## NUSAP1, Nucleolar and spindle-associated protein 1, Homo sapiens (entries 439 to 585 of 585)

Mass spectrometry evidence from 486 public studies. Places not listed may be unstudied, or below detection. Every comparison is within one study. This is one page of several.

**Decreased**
human NGN3-inducible iPSC-derived neurons (NGN3m line) differentiated in culture; day 5 vs day 3 of doxycycline-induced NGN3 differentiation: quantified only in Day 3 (n=3)
human Ff-I01 iPSCs differentiated into hepatocyte-like cells in 2D culture; day 7 of differentiation vs day 0 iPSCs: 1.6× (n=3)
human Ff-I01 iPSCs differentiated into hepatocyte-like cells in 2D culture; day 11 of differentiation vs day 0 iPSCs: 2.6× (n=3)
human Ff-I01 iPSCs differentiated into hepatocyte-like cells in 2D culture; day 13 of differentiation vs day 0 iPSCs: 5.6× (n=3)
human Ff-I01 iPSCs differentiated into hepatocyte-like cells in 2D culture; day 17 of differentiation vs day 0 iPSCs: 6.6× (n=2)
human Ff-I01 iPSCs differentiated into hepatocyte-like cells in 2D culture; day 21 of differentiation vs day 0 iPSCs: 7.3× (n=3)
human jejunal enteroids derived from adult stem cells; basal-out suspension culture vs Matrigel culture, both in differentiation medium for 6 days: 3.3× (n=4)
human jejunal enteroids derived from adult stem cells; apical-out suspension culture vs Matrigel culture, both in differentiation medium for 6 days: quantified only in Matrigel enteroids (n=4)
human JeKo-1 mantle cell lymphoma cells with CRISPR activation; CTL019 CAR-T cells (3 days) vs no CAR-T cells, non-targeting control: 2.6× (n=3)
human JMSU1 bladder cancer cells; erdafitinib-resistant vs parental: 1.5× (n=3)
human K029A melanoma cells; pitavastatin (24 h) vs DMSO, in BRAF-inhibitor resistant cells: 1.6× (n=3)
human K029A melanoma cells; chronic BRAF-inhibitor resistant vs parental, both DMSO-treated: 2.5× (n=3)
chronically BRAF-inhibitor adapted human K029A melanoma cells; pitavastatin (24 h) vs DMSO, in LacZ-expressing cells: 1.6× (n=3)
human K562 chronic myeloid leukemia cells and their imatinib-resistant derivative ImR; imatinib-resistant ImR vs parental K562, both drug-free: 1.8× (n=4)
human K562 chronic myeloid leukemia cells and their imatinib-resistant derivative ImR; imatinib vs untreated in K562: 1.5× (n=4)
human KASUMI-10 acute lymphoblastic leukemia cells; triciribine (24 h) vs DMSO (24 h): 1.3× (n=4)
primary human kidney proximal tubular epithelial cells (hTECs) expanded in culture; TGF-β for 48 h (samples labelled tgfb_2ug) vs untreated: 1.3× (n=3)
immortalized human KM155C25 skeletal muscle satellite cells; differentiation day 1 (24 h) vs proliferating myoblasts (day -1): 2× (n=3)
immortalized human KM155C25 skeletal muscle satellite cells; differentiation day 2 (48 h) vs proliferating myoblasts (day -1): 3.1× (n=3)
immortalized human KM155C25 skeletal muscle satellite cells; differentiation day 3 (72 h) vs proliferating myoblasts (day -1): 3.3× (n=3)
immortalized human KM155C25 skeletal muscle satellite cells; differentiation day 4 (96 h) vs proliferating myoblasts (day -1): 3× (n=3)
human LNCaP prostate cancer cells vs human RWPE-1 benign prostate epithelial cells; LNCaP prostate cancer cells vs benign RWPE-1 cells, both in MEM: 1.8× (n=3)
human LNCaP cells grown in charcoal-stripped serum medium; 10 nM R1881 vs ethanol vehicle: 9.3× (n=3)
human LNCaP cells; compound T (48 h) vs DMSO: 5.5× (n=3)
human LUHMES cells differentiated towards neurons in culture; day 15 of differentiation vs day 0, wild type: quantified only in WT day 0 (n=3)
IL-2 expanded human MAIT cells isolated from blood and cultured; stimulation (anti-CD3/CD28, IL-12, IL-18, 18 h) vs IL-2 only: 1.8× (n=4)
human MDA-MB-231 breast cancer cells; CD44 siRNA knockdown vs control: 1.5× (n=3)
human MDA-MB-231 breast cancer cells; palbociclib (7 days) vs DMSO, in serum-containing medium: 3.9× (n=2)
human MDA-MB-231 breast cancer cells; palbociclib (7 days) vs DMSO, serum-free medium for the last 24 h: 5.2× (n=3)
human MDA-MB-231 triple-negative breast cancer cells; radioresistant vs parental (radiosensitive): 1.5× (n=3)
Mel-167 circulating melanoma tumor cell line with doxycycline-inducible CTTN shRNA; doxycycline-induced CTTN knockdown vs uninduced: 4.6× (n=3)
human MIA PaCa-2 pancreatic cancer cells; JPH203 vs untreated: 1.3× (n=3)
human MM.1S multiple myeloma cells; palbociclib (24 h) vs DMSO: 2.1× (n=2)
human MM.1S multiple myeloma cells; YKL-06-102 (24 h) vs DMSO: 1.7× (n=2)
human NB1 neuroblastoma cells; ALKAL2 with lorlatinib vs ALKAL2 alone, 24 h: 1.5× (n=2)
human NCI-H1944 lung adenocarcinoma cells; IFN-γ (24 h) vs no IFN-γ, both with PTP4A1 siRNA: 1.6× (n=3)
human NCI-H1944 lung adenocarcinoma cells; IFN-γ (48 h) vs no IFN-γ, both with PTP4A1 siRNA: 1.8× (n=3)
human NCI-H660 cells; compound T (48 h) vs DMSO: 3.6× (n=3)
human OCI-Ly18 diffuse large B cell lymphoma cells; DOT1L inhibitor plus EZH2 inhibitor vs DMSO: 1.6× (n=4)
human OMM2.5 uveal melanoma cells expressing Cas9 with a doxycycline-inducible CDS2 sgRNA; doxycycline-induced CDS2 knockout vs DMSO vehicle: 3.3× (n=3)
human epithelial ovarian cancer cells; re-adherent cells vs spheroids: 1.3× (n=3)
human PANC-1 pancreatic carcinoma cells; vvDD-IL2 vaccinia virus infection vs mock: 1.4× (n=4)
human PANC-1 pancreatic cancer cells; RMC-7977 (24 h) vs DMSO: 1.8× (n=3)
human PANC-1 pancreatic cancer cells; RMC-7977 (168 h) vs DMSO: 1.8× (n=3)
human pancreatic ductal adenocarcinoma cells; sotorasib (3 days) vs DMSO: 1.7× (n=3)
pancreatic cells differentiated in vitro from human embryonic stem cell line HUES8; day 59 duct-like organoids vs day 13 pancreatic progenitors: 3.4× (n=3)
human PaTu-8902 pancreatic cancer cells; 5 uM brequinar (24 h) vs DMSO: 1.4× (n=3)
human PaTu-8902 pancreatic cancer cells; 5 uM brequinar (7 days) vs DMSO: 1.4× (n=3)
human PaTu-8988T pancreatic cancer cells; 5 uM brequinar (24 h) vs DMSO: 1.5× (n=3)
human PC3 cells; compound T (48 h) vs DMSO: 3.9× (n=3)
human SKBR3 cells; 10-fold excess cysteine vs complete medium (24 h): 3× (n=3)
human pluripotent stem cells differentiating into cerebral organoids; 8 days vs 0 min of differentiation: 1.3× (n=4)
human SW1222 colorectal cancer cells; hypoxia vs normoxia, both at pH 6.4: 2× (n=3)
human SW1222 colorectal cancer cells; acidic pH 6.4 vs pH 7.4, both in hypoxia: 2.3× (n=3)
human SW620 colorectal adenocarcinoma cells vs human SW480 colorectal adenocarcinoma cells; SW620 vs SW480 cells: 1.4× (n=3)
in vitro stimulated primary human T cells; chronic vs acute stimulation at day 8: 2.1× (n=3)
intact dorsal forebrain-enriched telencephalic organoids grown from human H9 embryonic stem cells; day 60 vs day 40: 1.6× (n=3)
intact dorsal forebrain-enriched telencephalic organoids grown from human H9 embryonic stem cells; day 90 vs day 60: 1.6× (n=3)
human THP-1 cells; Semliki Forest virus infection vs mock: 2.6× (n=4)
human U1 promonocytic cells latently infected with HIV-1; DON vs untreated: 1.3× (n=3)
human U1 promonocytic cells latently infected with HIV-1; DON plus prostratin vs untreated: 1.4× (n=3)
human U2OS osteosarcoma cells; Nutlin-3a (24 h) vs DMSO, in parental cells: 6.3× (n=10)
human U937 promonocytic cells; DON vs untreated: 1.4× (n=3)
human U937 promonocytic cells; DON plus prostratin vs untreated: 1.6× (n=3)
human VCaP prostate cancer cells after 2 days in hormone-deprived medium; 1 nM R1881 for 28 h vs DMSO: 2.1× (n=3)
human VL-17A cells (HepG2 derivative overexpressing alcohol dehydrogenase and CYP2E1); 100 mM ethanol for 48 h vs untreated: 2.8× (n=5)
human WERI-RB1 retinoblastoma cells; etoposide-resistant WERI-ETOR vs parental WERI-RB1: 2.6× (n=5)

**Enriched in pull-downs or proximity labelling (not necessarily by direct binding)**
BioID streptavidin pull-downs of BirA*-ARGLU1 from human Flp-In T-REx 293 cells vs streptavidin pull-downs of BirA* control from human Flp-In T-REx 293 cells; BirA*-ARGLU1 pull-down vs BirA* alone, both vehicle-treated: quantified only in ARGLU1 vehicle (n=2)
tagged-bait pull-downs from human Flp-In T-REx 293 cells; ADAR1 p110 wild-type bait vs GFP control bait, no interferon: 81× (n=3)
tagged-bait pull-downs from human Flp-In T-REx 293 cells; ADAR1 p150 wild-type bait vs GFP control bait, no interferon: 23× (n=2)
anti-HA pull-downs from formaldehyde-crosslinked human HAP1 cells; SRBD1-HA pull-down vs parental cells without HA tag: 5.2× (n=4)
anti-IGF2BP3 or control IgG immunoprecipitates from human HCT116 cells; anti-IGF2BP3 pull-down vs control IgG, tunicamycin: quantified only in IGF2BP3 tunicamycin (n=3)
StrepTactin pull-downs from human HEK293 Flp-In T-REx cells; G73,74A FUBI-eS30-StHA pull-down vs HASt-GFP pull-down: quantified only in G73,74A mutant (n=3)
anti-FLAG pull-downs from human Flp-In T-REx HEK-293 cells expressing BirA-FLAG-GATAD1; GATAD1 S102P pull-down vs non-induced control: 2× (n=3)
human 293T cells; organic solvent extraction followed by Ti4+-IMAC capture vs total cell lysate: 21× (n=3)
Strep pull-downs from human HEK293T cells; Strep-Nsp8 (with Nsp7) pull-down vs mock-transfected control pull-down: 2.5× (n=3)
anti-dsRNA antibody pull-downs from RNase T1-treated human HEK293T cell lysate; K1 anti-dsRNA antibody pull-down vs control, after RNase T1 treatment: quantified only in K1 antibody (n=4)
anti-GATA4 pull-downs from nuclear extracts of human iPSC-derived cardiac progenitors; anti-GATA4 pull-down from wild-type vs GATA4-knockout cells: quantified only in wild type (n=3)
ChIP pull-downs of crosslinked chromatin from human Jurkat cells; MYB ChIP vs IgG ChIP, both DMSO-treated: 2.2× (n=4)
anti-FLAG pull-downs from human MDA-MB-231 cells; SpCas9-Flag pull-down vs empty-vector control pull-down: 7.8× (n=3)
RIME pull-downs from human OCI-Ly7 lymphoma cells; anti-BCOR pull-down vs rabbit IgG, DMSO-treated cells: 3.4× (n=4)
tandem affinity pull-downs from nuclear extracts of human REH B-cell leukemia cells after 12 h doxycycline induction; wild-type DUX4 pull-down vs empty vector pull-down: quantified only in DUX4 (n=3)
tandem affinity pull-downs from nuclear extracts of human REH B-cell leukemia cells after 12 h doxycycline induction; DUX4-IGH pull-down vs empty vector pull-down: quantified only in DUX4-IGH (n=3)
tandem affinity pull-downs from nuclear extracts of human REH B-cell leukemia cells after 12 h doxycycline induction; DUX4-del50 pull-down vs empty vector pull-down: quantified only in DUX4-del50 (n=3)
anti-telomere-factor ChIP pull-downs of crosslinked chromatin from human U2OS cells; TRF2 ChIP vs IgG ChIP: quantified only in TRF2 ChIP (n=4)
anti-TRF2 ChIP from crosslinked human U2OS cells vs anti-IgG ChIP from crosslinked human U2OS cells; TRF2 ChIP vs IgG ChIP: quantified only in TRF2 ChIP (n=4)
streptavidin pull-downs from human U2OS Flp-In T-REx cells expressing TurboID fusions, induced with tetracycline for 24 h; TurboID-Δ40p53α pull-down vs TurboID alone: quantified only in Δ40p53α (n=3)
pull-downs from lysates of BRCA1-corrected human UWB1.289 ovarian cancer cells; MXP probe pull-down vs DMSO beads: quantified only in Corrected MXP (n=2)
pull-downs from lysates of BRCA1-corrected human UWB1.289 ovarian cancer cells; MXP probe pull-down vs negative-control probe MXP-NC: quantified only in Corrected MXP (n=2)

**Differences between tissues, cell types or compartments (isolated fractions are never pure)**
Homo sapiens; cancer-associated fibroblasts vs cancer cell lines: 4.2× lower (n=3)
Homo sapiens cultured cells; nucleus vs cytoplasm in mock-infected cells: 10× higher (n=4)
Homo sapiens; fibroblasts vs iPSCs: 1.5× lower (n=3)
Homo sapiens; foreskin fibroblasts vs H9 embryonic stem cells: 1.5× lower (n=3)
Homo sapiens; foreskin fibroblasts vs HS980 embryonic stem cells: 1.7× lower (n=3)
Homo sapiens; immortalized HCMEC/D3 cells vs primary HBMVEC: 3.7× higher (n=3)
Homo sapiens HEK293F cells; nuclear fraction vs cytoplasmic fraction: 7.2× higher (n=4)
Homo sapiens; HepG2 cells vs PH5CH hepatocytes: 7.2× lower (n=3)
Homo sapiens; HLE cells vs PH5CH hepatocytes: 1.7× lower (n=3)
Homo sapiens; HUVECs vs iPSCs: quantified only in iPSC (n=3)
human neural stem cells; nucleus vs whole cell input: 1.8× higher (n=4)
human neural stem cells; nucleus vs cytosol: 2.2× higher (n=4)
Homo sapiens; hSYN1::dTomato+ neurons vs SOX2::EGFP+ progenitors at day 120: 4.3× lower (n=3)
Homo sapiens; SCC-25 cells vs HSC-6 cells: 6.8× lower (n=3)

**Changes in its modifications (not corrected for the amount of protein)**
S101 phosphorylation (Q9BXS6): human pancreatic ductal adenocarcinoma cells; copanlisib plus subasumstat (24 h) vs vehicle control (24 h): 1.7× lower (n=3)
S135 phosphorylation (Q9BXS6): human RPE-1 retinal pigment epithelial cells; DYRK1A(WT)-SFB overexpression vs parental: 1.9× lower (n=4)
S135 phosphorylation (Q9BXS6): human RPE-1 retinal pigment epithelial cells; kinase-dead DYRK1A(K188R)-SFB vs wild-type DYRK1A-SFB overexpression: 1.7× higher (n=4)
S135 phosphorylation (Q9BXS6): human U251 glioblastoma cells; 10 µM L41 (72 h) vs untreated: 1.7× higher (n=4)
S135 phosphorylation (Q9BXS6): human U251 glioblastoma cells; 10 µM ALGERNON (72 h) vs untreated: 1.6× higher (n=4)
S247 phosphorylation (Q9BXS6): human BL-2 Burkitt lymphoma cells; 30 min anti-IgM stimulation vs unstimulated, both with DMSO solvent: 1.6× lower (n=2)
S247 phosphorylation (Q9BXS6): human HaCaT cells; 10% serum (10 min) vs untreated: 22× higher (n=4)
S255 phosphorylation (Q9BXS6): human ML-1 cells; 10% serum (10 min) vs untreated: 7.4× higher (n=4)
S276 phosphorylation (Q9BXS6): human BL-2 Burkitt lymphoma cells; 30 min anti-IgM stimulation vs unstimulated, both with DMSO solvent: 1.9× lower (n=2)
S276 phosphorylation (Q9BXS6): human pluripotent stem cells differentiating into cerebral organoids; 8 days vs 0 min of differentiation: 1.8× higher (n=4)
S311 phosphorylation (Q9BXS6): human OVCAR5 ovarian cancer cells; cisplatin for 24 h vs untreated, V5 control cells: 3.3× higher (n=4)
S311 phosphorylation (Q9BXS6): human U251 glioblastoma cells; 10 µM ALGERNON (72 h) vs untreated: 1.8× higher (n=4)
S352 phosphorylation (Q9BXS6): human 59M ovarian cancer cells; CT45 siRNA vs control siRNA, untreated: 1.9× higher (n=4)
S352 phosphorylation (Q9BXS6): human BL-2 Burkitt lymphoma cells; 30 min anti-IgM stimulation vs unstimulated, both with DMSO solvent: 2.7× lower (n=2)
S352 phosphorylation (Q9BXS6): FACS-sorted erythroid cells from in vitro differentiation of human CD34+ hematopoietic stem and progenitor cells; orthochromatic stage vs polychromatophilic stage: 4.9× lower (n=4)
S352 phosphorylation (Q9BXS6): human foreskin fibroblast HFF-1 cells; monkeypox virus infection (12 h) vs mock: 3.3× lower (n=5)
S352 phosphorylation (Q9BXS6): human OVCAR5 ovarian cancer cells; cisplatin for 24 h vs untreated, V5 control cells: 1.8× higher (n=4)
S352 phosphorylation (Q9BXS6): human OVCAR5 ovarian cancer cells; cisplatin for 24 h vs untreated, V5-CT45 cells: 4.5× higher (n=4)
S63 phosphorylation (Q9BXS6): human pancreatic ductal adenocarcinoma cells; copanlisib plus subasumstat (24 h) vs vehicle control (24 h): 1.8× lower (n=3)
T181 phosphorylation (Q9BXS6): human PANC-1 pancreatic carcinoma cells; vvDD-IL2 vaccinia virus infection vs mock: 2.3× lower (n=4)
T182 phosphorylation (Q9BXS6): human 5637 bladder cancer cells; hypoxia and glucose deprivation vs normoxia and glucose-replete: quantified only in 5637 normoxia (n=3)
T182 phosphorylation (Q9BXS6): human BL-2 Burkitt lymphoma cells; 30 min anti-IgM stimulation vs unstimulated, both with DMSO solvent: 3.5× lower (n=2)
T182 phosphorylation (Q9BXS6): human PANC-1 pancreatic carcinoma cells; vvDD-IL2 vaccinia virus infection vs mock: 1.9× lower (n=4)
T182 phosphorylation (Q9BXS6): human RPE1 epithelial cells; DYRK1B-SFB overexpression (doxycycline, 36 h) vs DYRK1B control line: 1.3× lower (n=2)
T182 phosphorylation (Q9BXS6): human RPE-1 retinal pigment epithelial cells; DYRK1A(WT)-SFB overexpression vs parental: 2.5× lower (n=4)
T182 phosphorylation (Q9BXS6): human RPE-1 retinal pigment epithelial cells; kinase-dead DYRK1A(K188R)-SFB vs wild-type DYRK1A-SFB overexpression: 2.5× higher (n=4)
T182 phosphorylation (Q9BXS6): human SW-480 colorectal adenocarcinoma cells; LB-100 (4 µM, 12 h) vs untreated: 3.1× higher (n=4)
T182 phosphorylation (Q9BXS6): human U251 glioblastoma cells; 10 µM ALGERNON (72 h) vs untreated: 1.6× higher (n=4)
T231 phosphorylation (Q9BXS6): human BL-2 Burkitt lymphoma cells; 30 min anti-IgM stimulation vs unstimulated, both with DMSO solvent: 1.9× lower (n=2)
T231 phosphorylation (Q9BXS6): human SW837 colorectal cancer cells; MRTX1257 (72 h) vs DMSO: 1.4× lower (n=4)
T244 phosphorylation (Q9BXS6): human BL-2 Burkitt lymphoma cells; 30 min anti-IgM stimulation vs unstimulated, both with DMSO solvent: 1.5× lower (n=2)
T244 phosphorylation (Q9BXS6): human SW-480 colorectal adenocarcinoma cells; LB-100 (4 µM, 12 h) vs untreated: 3.7× higher (n=4)
T309 phosphorylation (Q9BXS6): human HepG2 cells; 10% serum (10 min) vs untreated: 3.1× lower (n=4)
T314 phosphorylation (Q9BXS6): FACS-sorted erythroid cells from in vitro differentiation of human CD34+ hematopoietic stem and progenitor cells; orthochromatic stage vs polychromatophilic stage: 12× lower (n=4)
T314 phosphorylation (Q9BXS6): human HCT116 cells; Salmonella infection (30 min) vs uninfected: 2.8× lower (n=3)
T314 phosphorylation (Q9BXS6): human HCT116 cells; Salmonella infection (2 h) vs uninfected: 4.9× lower (n=3)
T314 phosphorylation (Q9BXS6): human SW-480 colorectal adenocarcinoma cells; LB-100 (4 µM, 12 h) vs untreated: 2.9× higher (n=4)
T338 phosphorylation (Q9BXS6): human BL-2 Burkitt lymphoma cells; 30 min anti-IgM stimulation vs unstimulated, both with DMSO solvent: 2.7× lower (n=2)
T349 phosphorylation (Q9BXS6): human 59M ovarian cancer cells; CT45 siRNA vs control siRNA, untreated: 1.9× higher (n=4)
T349 phosphorylation (Q9BXS6): human BL-2 Burkitt lymphoma cells; 30 min anti-IgM stimulation vs unstimulated, both with DMSO solvent: 2.6× lower (n=2)
T349 phosphorylation (Q9BXS6): human foreskin fibroblast HFF-1 cells; monkeypox virus infection (12 h) vs mock: 3.3× lower (n=5)
T349 phosphorylation (Q9BXS6): human OVCAR5 ovarian cancer cells; cisplatin for 24 h vs untreated, V5 control cells: 2.7× higher (n=4)
T349 phosphorylation (Q9BXS6): human OVCAR5 ovarian cancer cells; cisplatin for 24 h vs untreated, V5-CT45 cells: 4.7× higher (n=4)
T349 phosphorylation (Q9BXS6): human pluripotent stem cells differentiating into cerebral organoids; 8 days vs 0 min of differentiation: 1.5× lower (n=4)